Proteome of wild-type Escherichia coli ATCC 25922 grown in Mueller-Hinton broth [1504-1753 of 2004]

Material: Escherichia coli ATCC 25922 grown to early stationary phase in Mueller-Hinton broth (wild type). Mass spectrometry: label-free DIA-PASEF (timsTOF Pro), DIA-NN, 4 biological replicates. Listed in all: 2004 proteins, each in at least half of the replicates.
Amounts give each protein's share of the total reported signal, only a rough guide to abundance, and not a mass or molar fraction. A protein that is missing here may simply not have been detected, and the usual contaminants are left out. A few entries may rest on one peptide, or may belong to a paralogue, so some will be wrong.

L-threonate dehydrogenase (ltnD): 41 ppm; Endolytic murein transglycosylase (mltG): 41 ppm; NAD-capped RNA hydrolase NudC (nudC): 41 ppm; Aminodeoxychorismate lyase (pabC): 41 ppm; 3-isopropylmalate dehydrogenase (leuB): 41 ppm; Fumarase D (fumD): 41 ppm; Exopolyphosphatase (ppx): 41 ppm; Flagellar M-ring protein (fliF): 40 ppm; Omega-amidase YafV (yafV): 40 ppm; Lipoprotein NlpE (nlpE): 40 ppm; 1-deoxy-D-xylulose 5-phosphate reductoisomerase (dxr): 40 ppm; 2-octaprenyl-6-methoxyphenol hydroxylase (ubiH): 40 ppm; Guanosine-inosine kinase (gsk): 40 ppm; Uncharacterized tRNA/rRNA methyltransferase LasT (lasT): 40 ppm; Bifunctional (p)ppGpp synthase/hydrolase SpoT (spoT): 40 ppm, found in 3 of 4; PanD regulatory factor (panZ): 40 ppm; Uncharacterized lipoprotein YceB (yceB): 40 ppm; Thymidine kinase (tdk): 40 ppm; Peptidoglycan D,D-transpeptidase MrdA (mrdA): 40 ppm; Magnesium transport protein CorA (corA): 39 ppm; Nuclease SbcCD subunit D (sbcD): 39 ppm; Peptidyl-prolyl cis-trans isomerase C (ppiC): 39 ppm; Uncharacterized electron transport protein YkgF (ykgF): 39 ppm; Peptidoglycan glycosyltransferase MrdB (mrdB): 39 ppm; Transcriptional regulatory protein DpiA (dpiA): 39 ppm; Protein YoeA (yoeA): 39 ppm; Transcriptional repressor FrmR (frmR): 39 ppm; Nitrite reductase (NADH) small subunit (nirD): 38 ppm.
Protein ElaB (elaB): 38 ppm; Formate hydrogenlyase maturation protein HycH (hycH): 38 ppm; Ribonuclease HI (rnhA): 38 ppm, found in 3 of 4; Ribosome maturation factor RimP (rimP): 38 ppm; 3-deoxy-D-manno-octulosonic acid transferase (waaA): 38 ppm; Peptidyl-prolyl cis-trans isomerase A (ppiA): 38 ppm; Pantothenate kinase (coaA): 38 ppm; Quinone oxidoreductase 2 (qorB): 37 ppm; Protein TonB (tonB): 37 ppm; Transcriptional regulatory protein GlrR (glrR): 37 ppm; Ribose import ATP-binding protein RbsA (rbsA): 37 ppm; Multidrug resistance-like ATP-binding protein MdlA (mdlA): 37 ppm; H(+)/Cl(-) exchange transporter ClcA (clcA): 37 ppm; HTH-type transcriptional regulator MalT (malT): 37 ppm, found in 3 of 4; Zinc transport protein ZntB (zntB): 37 ppm; Putative basic amino acid antiporter YfcC (yfcC): 37 ppm; N-methyl-L-tryptophan oxidase (solA): 37 ppm; Probable protein kinase UbiB (ubiB): 37 ppm; Putrescine export system ATP-binding protein SapF (sapF): 37 ppm; Outer membrane protein assembly factor BamE (bamE): 36 ppm; N-acetyl-D-glucosamine kinase (nagK): 36 ppm; Glycine cleavage system transcriptional repressor (gcvR): 36 ppm; (S)-ureidoglycine aminohydrolase (allE): 36 ppm; Ubiquinone biosynthesis accessory factor UbiJ (ubiJ): 36 ppm, found in 3 of 4; Biosynthetic peptidoglycan transglycosylase (mtgA): 36 ppm, found in 3 of 4; DNA primase (dnaG): 36 ppm; Psp operon transcriptional activator (pspF): 36 ppm; Cation/acetate symporter ActP (actP): 36 ppm.
HTH-type transcriptional regulator cbl (cbl): 36 ppm; Na(+)/H(+) antiporter NhaB (nhaB): 36 ppm; Glutaminase 2 (glsA2): 36 ppm; Phosphate acyltransferase (plsX): 35 ppm; DNA-cytosine methyltransferase (dcm): 35 ppm; 3'(2'),5'-bisphosphate nucleotidase CysQ (cysQ): 35 ppm; Uncharacterized protein YneG (yneG): 35 ppm; Ribosomal protein L11 methyltransferase (prmA): 35 ppm; Tol-Pal system protein TolA (tolA): 35 ppm; Uncharacterized ABC transporter ATP-binding protein YbbA (ybbA): 35 ppm; D-glycero-beta-D-manno-heptose-1,7-bisphosphate 7-phosphatase (gmhB): 35 ppm; ATP-dependent DNA helicase RecG (recG): 35 ppm; Constitutive ornithine decarboxylase (speC): 35 ppm; tRNA threonylcarbamoyladenosine dehydratase (tcdA): 35 ppm; Molybdopterin-synthase adenylyltransferase (moeB): 35 ppm; Probable multidrug ABC transporter ATP-binding protein YbhF (ybhF): 35 ppm; Uncharacterized ABC transporter ATP-binding protein YejF (yejF): 34 ppm; Protein-glutamate methylesterase/protein-glutamine glutaminase (cheB): 34 ppm; HTH-type transcriptional regulator YgaV (ygaV): 34 ppm; Probable protease SohB (sohB): 34 ppm; Ribosome rescue factor SmrB (smrB): 34 ppm; tRNA 5-methylaminomethyl-2-thiouridine biosynthesis bifunctional protein MnmC (mnmC): 34 ppm; Envelope biogenesis factor ElyC (elyC): 34 ppm; Outer membrane protein Slp (slp): 34 ppm; Molybdopterin-guanine dinucleotide biosynthesis adapter protein (mobB): 33 ppm; Intermembrane phospholipid transporter YhdP (yhdP): 33 ppm; Ribonuclease D (rnd): 33 ppm; Putative cellulose biosynthesis protein BcsQ (bcsQ): 33 ppm.
Probable L,D-transpeptidase ErfK/SrfK (erfK): 33 ppm; UPF0053 inner membrane protein YfjD (yfjD): 33 ppm; Intermembrane phospholipid transport system binding protein MlaC (mlaC): 33 ppm; dTDP-glucose 4,6-dehydratase 2 (rffG): 33 ppm; Uncharacterized protein YjaG (yjaG): 33 ppm; UPF0178 protein YaiI (yaiI): 33 ppm; NADH-quinone oxidoreductase subunit L (nuoL): 33 ppm; tRNA-dihydrouridine(20/20a) synthase (dusA): 33 ppm, found in 3 of 4; Protein YgiW (ygiW): 33 ppm; Flavin prenyltransferase UbiX (ubiX): 33 ppm; Sensor histidine kinase YpdA (ypdA): 33 ppm; tRNA(Met) cytidine acetyltransferase TmcA (tmcA): 32 ppm; Ribosomal protein bS6--L-glutamate ligase (rimK): 32 ppm; Hydroxymethylpyrimidine/phosphomethylpyrimidine kinase (thiD): 32 ppm; UDP-N-acetyl-D-mannosaminuronic acid transferase (wecG): 32 ppm, found in 3 of 4; Uncharacterized protein YieE (yieE): 32 ppm; Elongation factor P--(R)-beta-lysine ligase (epmA): 32 ppm; Uncharacterized protein YqiI (yqiI): 32 ppm, found in 2 of 4; Hydrogenase-2 operon protein HybE (hybE): 32 ppm; Regulatory ATPase RavA (ravA): 31 ppm; Uncharacterized protein YcbX (ycbX): 31 ppm; Heat shock protein 15 (hslR): 31 ppm, found in 3 of 4; HTH-type transcriptional regulator TdcA (tdcA): 31 ppm; 5-amino-6-(5-phospho-D-ribitylamino)uracil phosphatase YbjI (ybjI): 31 ppm; Intermembrane phospholipid transport system permease protein MlaE (mlaE): 31 ppm; Proline-specific permease ProY (proY): 31 ppm; Endonuclease 8 (nei): 31 ppm; Arsenate reductase (arsC): 31 ppm.
Protein YmjC (ymjC): 31 ppm; Glutamate synthase [NADPH] large chain (gltB): 31 ppm; Cytochrome c-type biogenesis protein CcmF (ccmF): 31 ppm; Octanoyltransferase (lipB): 31 ppm; Ribonuclease T (rnt): 31 ppm; Probable ABC transporter periplasmic-binding protein SapA (sapA): 31 ppm; D-alanyl-D-alanine carboxypeptidase DacB (dacB): 31 ppm; ATP-dependent dethiobiotin synthetase BioD 1 (bioD1): 31 ppm; Glutamyl-tRNA reductase (hemA): 30 ppm; Formate hydrogenlyase subunit 6 (hycF): 30 ppm, found in 3 of 4; Lipopolysaccharide export system protein LptA (lptA): 30 ppm, found in 3 of 4; Lipoprotein-releasing system ATP-binding protein LolD (lolD): 30 ppm; Uncharacterized protein YebY (yebY): 30 ppm; Uncharacterized protein YkgE (ykgE): 30 ppm; Putative xanthine dehydrogenase FAD-binding subunit XdhB (xdhB): 30 ppm; HTH-type transcriptional regulator TreR (treR): 30 ppm; Putative ABC transporter arginine-binding protein 2 (artI): 30 ppm; UPF0225 protein YchJ (ychJ): 30 ppm, found in 3 of 4; HTH-type transcriptional regulator ZntR (zntR): 30 ppm; Bifunctional polymyxin resistance protein ArnA (arnA): 30 ppm, found in 3 of 4; Bis(5'-nucleosyl)-tetraphosphatase [symmetrical] (apaH): 30 ppm, found in 3 of 4; Exodeoxyribonuclease 7 large subunit (xseA): 29 ppm; Inner membrane protein YejM (yejM): 29 ppm; Protein IscX (iscX): 29 ppm; Large ribosomal subunit protein bL31B (ykgM): 29 ppm, found in 3 of 4; Nucleoid-associated protein YbaB (ybaB): 29 ppm; tRNA U34 carboxymethyltransferase (cmoB): 29 ppm; Uncharacterized protein YjbR (yjbR): 29 ppm.
DNA polymerase III subunit epsilon (dnaQ): 29 ppm, found in 3 of 4; TorCAD operon transcriptional regulatory protein TorR (torR): 29 ppm; Ascorbate-specific PTS system EIIB component (ulaB): 29 ppm, found in 3 of 4; Putative transposase InsK for insertion sequence element IS150 (insK): 29 ppm; D-methionine transport system permease protein MetI (metI): 29 ppm; Uncharacterized transporter YfbS (yfbS): 29 ppm; Ribonuclease BN (rbn): 29 ppm, found in 3 of 4; Aldehyde dehydrogenase B (aldB): 28 ppm; Nucleoid occlusion factor SlmA (slmA): 28 ppm; Oxygen-dependent choline dehydrogenase (betA): 28 ppm; Phosphate regulon transcriptional regulatory protein PhoB (phoB): 28 ppm; Ribose operon repressor (rbsR): 28 ppm; Cell division protein DedD (dedD): 28 ppm; Probable multidrug ABC transporter permease YbhR (ybhR): 28 ppm; Uncharacterized protein YmgD (ymgD): 28 ppm; N-acetylmannosamine kinase (nanK): 28 ppm; IMPACT family member YigZ (yigZ): 28 ppm; Uncharacterized chaperone protein YegD (yegD): 28 ppm; UPF0098 protein YbcL (ybcL): 28 ppm, found in 3 of 4; ATP-dependent RNA helicase DeaD (deaD): 28 ppm; Dephospho-CoA kinase (coaE): 28 ppm; Nitrate/nitrite response regulator protein NarP (narP): 28 ppm; Purine nucleoside phosphorylase YfiH (yfiH): 28 ppm; Cysteine desulfurase CsdA (csdA): 28 ppm, found in 3 of 4; Nickel-responsive regulator (nikR): 28 ppm, found in 3 of 4; Probable L,D-transpeptidase YnhG (ynhG): 28 ppm; Lipid A biosynthesis myristoyltransferase (lpxM): 28 ppm; Beta-lactamase (ampC): 28 ppm.
UPF0235 protein YggU (yggU): 28 ppm; Penicillin-binding protein 1A (mrcA): 28 ppm; HTH-type transcriptional regulator GgaR (ggaR): 27 ppm; Long-chain-fatty-acid--CoA ligase (fadD): 27 ppm; UPF0047 protein YjbQ (yjbQ): 27 ppm; Deoxyribose operon repressor (deoR): 27 ppm; HTH-type transcriptional regulator UlaR (ulaR): 27 ppm; Pyrimidine 5'-nucleotidase YjjG (yjjG): 27 ppm; Regulator of sigma-E protease RseP (rseP): 27 ppm; Transcriptional regulatory protein QseB (qseB): 27 ppm, found in 3 of 4; Succinate-semialdehyde dehydrogenase [NADP(+)] GabD (gabD): 27 ppm; N-acetylneuraminate lyase (nanA): 27 ppm; 2-succinyl-5-enolpyruvyl-6-hydroxy-3-cyclohexene-1-carboxylate synthase (menD): 27 ppm; L-arabinose-binding periplasmic protein (araF): 27 ppm; Inner membrane protein YbbJ (ybbJ): 27 ppm; Carbohydrate diacid regulator (cdaR): 27 ppm; Endonuclease 4 (nfo): 27 ppm; Cysteine desulfurase (sufS): 27 ppm; Uroporphyrinogen-III synthase (hemD): 26 ppm; Tyrosine recombinase XerD (xerD): 26 ppm; Cytochrome c peroxidase Ccp (ccp): 26 ppm; Cell division protein FtsQ (ftsQ): 26 ppm, found in 2 of 4; Regulatory protein SdiA (sdiA): 26 ppm; Malate synthase A (aceB): 26 ppm; Lipopolysaccharide export system protein LptC (lptC): 26 ppm; Acetyltransferase YpeA (ypeA): 26 ppm; Protein YffB (yffB): 26 ppm; Cystathionine gamma-synthase (metB): 26 ppm.
DNA-3-methyladenine glycosylase 1 (tag): 26 ppm, found in 3 of 4; Ribonucleoside-diphosphate reductase 2 subunit alpha (nrdE): 26 ppm, found in 3 of 4; Uncharacterized Nudix hydrolase NudL (nudL): 25 ppm; Protein YcgL (ycgL): 25 ppm; Protein YdhQ (ydhQ): 25 ppm; Transcription antitermination protein RfaH (rfaH): 25 ppm, found in 3 of 4; Protein SseB (sseB): 25 ppm, found in 3 of 4; Pimeloyl-[acyl-carrier protein] methyl ester esterase (bioH): 25 ppm; DnaA regulatory inactivator Hda (hda): 25 ppm, found in 3 of 4; DNA recombination protein RmuC (rmuC): 25 ppm; HTH-type transcriptional repressor RspR (rspR): 25 ppm; [Ribosomal protein bS18]-alanine N-acetyltransferase (rimI): 25 ppm; Membrane-bound lytic murein transglycosylase C (mltC): 25 ppm; 7-carboxy-7-deazaguanine synthase (queE): 25 ppm; Iron-sulfur cluster repair protein YtfE (ytfE): 25 ppm; Uncharacterized protein YoaC (yoaC): 25 ppm, found in 3 of 4; DNA adenine methylase (dam): 25 ppm; Esterase YqiA (yqiA): 25 ppm; Elongation factor P lysine hydroxylase (epmC): 25 ppm; Protein PhoH (phoH): 25 ppm; tRNA 5-carboxymethoxyuridine methyltransferase (cmoM): 24 ppm; Luciferase-like monooxygenase (yhbW): 24 ppm; Dihydroneopterin triphosphate diphosphatase (nudB): 24 ppm, found in 3 of 4; Transcriptional regulatory protein CusR (cusR): 24 ppm, found in 3 of 4; Periplasmic chaperone Spy (spy): 24 ppm, found in 3 of 4; Glutathione-regulated potassium-efflux system protein KefC (kefC): 24 ppm, found in 3 of 4; Uncharacterized protein YjbD (yjbD): 24 ppm; Glutamate synthase [NADPH] small chain (gltD): 24 ppm.
Putative D-galactosamine-6-phosphate deaminase AgaS (agaS): 24 ppm; Putrescine export system ATP-binding protein SapD (sapD): 24 ppm, found in 3 of 4; Acetylornithine deacetylase (argE): 24 ppm; Probable multidrug ABC transporter permease YbhS (ybhS): 24 ppm, found in 3 of 4; 2-oxo-tetronate isomerase (otnI): 23 ppm, found in 3 of 4; Multifunctional CCA protein (cca): 23 ppm; PTS system N-acetylmuramic acid-specific EIIBC component (murP): 23 ppm; Transcriptional activator CadC (cadC): 23 ppm, found in 3 of 4; ATP-dependent DNA helicase Rep (rep): 23 ppm; HTH-type transcriptional dual regulator CecR (cecR): 23 ppm; Thymidylate kinase (tmk): 23 ppm; Transcriptional regulatory protein YpdB (ypdB): 23 ppm; Uncharacterized protein YcjY (ycjY): 23 ppm; Sensor protein QseC (qseC): 23 ppm; 23S rRNA (guanine(745)-N(1))-methyltransferase (rlmA): 23 ppm, found in 3 of 4; Probable iron export permease protein FetB (fetB): 23 ppm; Aldehyde reductase YahK (yahK): 23 ppm; Cell shape-determining protein MreC (mreC): 23 ppm; Dipeptide and tripeptide permease A (dtpA): 23 ppm; Methionine import ATP-binding protein MetN (metN): 23 ppm; Protein GnsA (gnsA): 22 ppm; Ferrochelatase (hemH): 22 ppm, found in 3 of 4; DNA-binding transcriptional repressor YiaJ (yiaJ): 22 ppm, found in 3 of 4; Lipopolysaccharide export system permease protein LptG (lptG): 22 ppm; RNA polymerase sigma factor RpoS (rpoS): 22 ppm; Diaminopimelate decarboxylase (lysA): 22 ppm.